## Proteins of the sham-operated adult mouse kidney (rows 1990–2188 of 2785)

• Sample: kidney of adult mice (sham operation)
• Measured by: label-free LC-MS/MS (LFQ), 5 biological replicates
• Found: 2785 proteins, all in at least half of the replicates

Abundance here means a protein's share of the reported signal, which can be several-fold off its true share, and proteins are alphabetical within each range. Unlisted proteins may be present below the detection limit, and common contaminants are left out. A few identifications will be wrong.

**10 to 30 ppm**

| symbol | description |
| --- | --- |
| Abracl | Costars family protein ABRACL |
| Adprs | ADP-ribosylhydrolase ARH3 |
| Arfgef1 | Brefeldin A-inhibited guanine nucleotide-exchange protein 1 |
| Cacybp | Calcyclin-binding protein |
| Cobll1 | Cordon-bleu protein-like 1 |
| Col12a1 | Collagen alpha-1(XII) chain |
| Ddx17 | Probable ATP-dependent RNA helicase DDX17 |
| Emc8 | ER membrane protein complex subunit 8 |
| Eogt | EGF domain-specific O-linked N-acetylglucosamine transferase |
| Eps15l1 | Epidermal growth factor receptor substrate 15-like 1 |
| Fam98b | Protein FAM98B |
| Fhl3 | Four and a half LIM domains protein 3 |
| Fn3krp | Ketosamine-3-kinase |
| FRRS1 | Ferric-chelate reductase 1 |
| Hnrnph2 | Heterogeneous nuclear ribonucleoprotein H2 |
| Lipa | Lysosomal acid lipase/cholesteryl ester hydrolase |
| Lsm12 | Protein LSM12 |
| Maip1 | m-AAA protease-interacting protein 1, mitochondrial |
| Map2k3/Map2k6 | Dual specificity mitogen-activated protein kinase kinase 3 |
| Misp3 | MISP family member 3 |
| Mrps5 | Small ribosomal subunit protein uS5m |
| Mrps9 | Small ribosomal subunit protein uS9m |
| Nans | N-acetylneuraminate-9-phosphate synthase |
| Pde3a | cGMP-inhibited 3',5'-cyclic phosphodiesterase 3A |
| Pfdn5 | Prefoldin subunit 5 |
| Ppp6c | Serine/threonine-protein phosphatase 6 catalytic subunit |
| Ptrh2 | Peptidyl-tRNA hydrolase 2, mitochondrial |
| Rad23b | UV excision repair protein RAD23 homolog B |
| Rcn2 | Reticulocalbin-2 |
| Rigi | Antiviral innate immune response receptor RIG-I |
| Safb | Scaffold attachment factor B1 |
| Sco2 | Protein SCO2 homolog, mitochondrial |
| Scrn3 | Secernin-3 |
| Sh3bgrl | Adapter Sh3bgrl |
| Slc44a4 | Choline transporter-like protein 4 |
| Snx4 | Sorting nexin-4 |
| Srp54 | Signal recognition particle subunit SRP54 |
| Srpra | Signal recognition particle receptor subunit alpha |
| Ssbp1 | Single-stranded DNA-binding protein, mitochondrial |
| Stk24 | Serine/threonine-protein kinase 24 |
| Them4 | Acyl-coenzyme A thioesterase THEM4 |
| Timm29 | Mitochondrial import inner membrane translocase subunit Tim29 |
| Tmem176a | Transmembrane protein 176A |
| Trim25 | E3 ubiquitin/ISG15 ligase TRIM25 |
| Usp2 | Ubiquitin carboxyl-terminal hydrolase 2 |
| Zyx | Zyxin |

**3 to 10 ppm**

| gene | protein name |
| --- | --- |
| Abcc2 | ATP-binding cassette sub-family C member 2 |
| Acyp1 | Acylphosphatase-1 |
| Arl6ip5 | PRA1 family protein 3 |
| Arrb1 | Beta-arrestin-1 |
| Atp6v1c2 | V-type proton ATPase subunit C 2 |
| Bsnd | Barttin |
| Btd | Biotinidase |
| Camk2d | Calcium/calmodulin-dependent protein kinase type II subunit delta |
| Casp8 | Caspase-8 |
| Cav1 | Caveolin-1 |
| Ccar2 | Cell cycle and apoptosis regulator protein 2 |
| Ccdc168 | Coiled-coil domain containing 168 |
| Cdk5 | Cyclin-dependent kinase 5 |
| Ciapin1 | Anamorsin |
| Clrn3 | Clarin-3 |
| Cmas | N-acylneuraminate cytidylyltransferase |
| Coa7 | Cytochrome c oxidase assembly factor 7 |
| Commd4 | COMM domain-containing protein 4 |
| Commd9 | COMM domain-containing protein 9 |
| Copg2 | Coatomer subunit gamma-2 |
| Coq4 | Ubiquinone biosynthesis protein COQ4 homolog, mitochondrial |
| Cpne1 | Copine-1 |
| Cst3 | Cystatin-C |
| Cul3 | Cullin-3 |
| Cyfip1 | Cytoplasmic FMR1-interacting protein 1 |
| Dcun1d1 | DCN1-like protein 1 |
| Dek | Protein DEK |
| Dmtn | Dematin |
| Dpp7 | Dipeptidyl peptidase 2 |
| Edf1 | Endothelial differentiation-related factor 1 |
| Eef1e1 | Eukaryotic translation elongation factor 1 epsilon-1 |
| Eif2a | Eukaryotic translation initiation factor 2A |
| Eif2b5 | Translation initiation factor eIF2B subunit epsilon |
| Eng | Endoglin |
| Esyt2 | Extended synaptotagmin-2 |
| F2 | Prothrombin |
| Faf2 | FAS-associated factor 2 |
| Fbn1 | Fibrillin-1 |
| Flot1 | Flotillin-1 |
| Fxr1 | RNA-binding protein FXR1 |
| G3bp2 | Ras GTPase-activating protein-binding protein 2 |
| Gak | Cyclin-G-associated kinase |
| Ganc | Neutral alpha-glucosidase C |
| Gatd1 | Glutamine amidotransferase-like class 1 domain-containing protein 1 |
| Gltp | Glycolipid transfer protein |
| Gm4952 | Glycine N-acyltransferase-like protein |
| Gnpat | Dihydroxyacetone phosphate acyltransferase |
| Gps1 | COP9 signalosome complex subunit 1 |
| Gpt | Alanine aminotransferase 1 |
| H2-Q10 | H-2 class I histocompatibility antigen, Q10 alpha chain |
| Hnrnpll | Heterogeneous nuclear ribonucleoprotein L-like |
| Hspb1 | Heat shock protein beta-1 |
| Igbp1 | Immunoglobulin-binding protein 1 |
| Igha | Immunoglobulin heavy constant alpha |
| Ighm | Immunoglobulin heavy constant mu |
| Igkv1-110 | Ig kappa chain V-II region 26-10 |
| Ilf3 | Interleukin enhancer-binding factor 3 |
| Ilvbl | 2-hydroxyacyl-CoA lyase 2 |
| Inhca | Inhibitor of carbonic anhydrase |
| Itga3 | Integrin alpha-3 |
| Jup | Junction plakoglobin |
| Kpna4 | Importin subunit alpha-3 |
| Kpna6/Kpna1 | Importin subunit alpha-7 |
| Krt7 | Keratin, type II cytoskeletal 7 |
| Lgals3 | Galectin-3 |
| Lrrc1 | Leucine-rich repeat-containing protein 1 |
| Man2b1 | Lysosomal alpha-mannosidase |
| Mapk14 | Mitogen-activated protein kinase 14 |
| Mcu | Calcium uniporter protein, mitochondrial |
| Mdp1 | Magnesium-dependent phosphatase 1 |
| Mindy1 | Ubiquitin carboxyl-terminal hydrolase MINDY-1 |
| Mipep | Mitochondrial intermediate peptidase |
| Mob1a/Mob1b | MOB kinase activator 1A |
| Mrpl13 | Large ribosomal subunit protein uL13m |
| Mrpl19 | Large ribosomal subunit protein bL19m |
| Mrpl37 | Large ribosomal subunit protein mL37 |
| Mrps15 | Small ribosomal subunit protein uS15m |
| Mrps22 | Small ribosomal subunit protein mS22 |
| Mta2 | Metastasis-associated protein MTA2 |
| Myo5b | Unconventional myosin-Vb |
| Naa15 | N-alpha-acetyltransferase 15, NatA auxiliary subunit |
| Ndufaf4 | NADH dehydrogenase [ubiquinone] 1 alpha subcomplex assembly factor 4 |
| Nf2 | Merlin |
| Nln | Neurolysin, mitochondrial |
| Nlrx1 | NLR family member X1 |
| Nudt4/Nudt11/Nudt10 | Diphosphoinositol polyphosphate phosphohydrolase 2 |
| Ogt | UDP-N-acetylglucosamine--peptide N-acetylglucosaminyltransferase 110 kDa subunit |
| Osbpl3 | Oxysterol-binding protein-related protein 3 |
| Oxsm | 3-oxoacyl-[acyl-carrier-protein] synthase, mitochondrial |
| Pde4c | 3',5'-cyclic-AMP phosphodiesterase 4C |
| Pdia5 | Protein disulfide-isomerase A5 |
| Pdlim5 | PDZ and LIM domain protein 5 |
| Pea15 | Astrocytic phosphoprotein PEA-15 |
| Pex3 | Peroxisomal biogenesis factor 3 |
| Pfas | Phosphoribosylformylglycinamidine synthase |
| Pfdn2 | Prefoldin subunit 2 |
| Pfkm | ATP-dependent 6-phosphofructokinase, muscle type |
| Pi4ka | Phosphatidylinositol 4-kinase alpha |
| Plekha7 | Pleckstrin homology domain-containing family A member 7 |
| Podxl | Podocalyxin |
| Ppme1 | Protein phosphatase methylesterase 1 |
| Ppp6r3 | Serine/threonine-protein phosphatase 6 regulatory subunit 3 |
| Prcp | Lysosomal Pro-X carboxypeptidase |
| Prps1 | Ribose-phosphate pyrophosphokinase 1 |
| Raly | RNA-binding protein Raly |
| Ranbp17 | Ran-binding protein 17 |
| Ranbp2 | E3 SUMO-protein ligase RanBP2 |
| Rbbp9 | Serine hydrolase RBBP9 |
| Rbm14 | RNA-binding protein 14 |
| Rbp1 | Retinol-binding protein 1 |
| Rdh10 | Retinol dehydrogenase 10 |
| Rhbg | Ammonium transporter Rh type B |
| Rheb | GTP-binding protein Rheb |
| Ric8a | Chaperone Ric-8A |
| Rnps1 | RNA-binding protein with serine-rich domain 1 |
| S100a8 | Protein S100-A8 |
| Sae1 | SUMO-activating enzyme subunit 1 |
| Scamp1 | Secretory carrier-associated membrane protein 1 |
| Scfd1 | Sec1 family domain-containing protein 1 |
| Sec23ip | SEC23-interacting protein |
| Sec24a | Protein transport protein Sec24A |
| Selenoo | Protein adenylyltransferase SelO, mitochondrial |
| Sephs1 | Selenide, water dikinase 1 |
| Septin9 | Septin-9 |
| Serpina3n | Serine protease inhibitor A3N |
| Sf3a1 | Splicing factor 3A subunit 1 |
| Sf3b1 | Splicing factor 3B subunit 1 |
| Shpk | Sedoheptulokinase |
| Slc22a5/Slc22a21 | Organic cation/carnitine transporter 2 |
| Slc35a4 |  |
| Slk | STE20-like serine/threonine-protein kinase |
| Smap1 | Stromal membrane-associated protein 1 |
| Snrpa1 | U2 small nuclear ribonucleoprotein A' |
| Snx7 | Sorting nexin-7 |
| Sorbs2 | Sorbin and SH3 domain-containing protein 2 |
| Spag9 | C-Jun-amino-terminal kinase-interacting protein 4 |
| Sub1 | Activated RNA polymerase II transcriptional coactivator p15 |
| Sugt1 | Protein SGT1 homolog |
| Tha1 | L-threonine aldolase |
| Tiprl | TIP41-like protein |
| Tmem109 | Voltage-gated monoatomic cation channel TMEM109 |
| Tmem176b | Transmembrane protein 176B |
| Tnpo1 | Transportin-1 |
| Top1 | DNA topoisomerase 1 |
| Tor1aip1 | Torsin-1A-interacting protein 1 |
| Tram1 | Translocating chain-associated membrane protein 1 |
| Trpv4 | Transient receptor potential cation channel subfamily V member 4 |
| Tsnax | Translin-associated protein X |
| Ubr4 | E3 ubiquitin-protein ligase UBR4 |
| Ufc1 | Ubiquitin-fold modifier-conjugating enzyme 1 |
| Ugt1a6 | UDP-glucuronosyltransferase 1A6 |
| Usp39 | Ubiquitin carboxyl-terminal hydrolase 39 |
| Vps26b | Vacuolar protein sorting-associated protein 26B |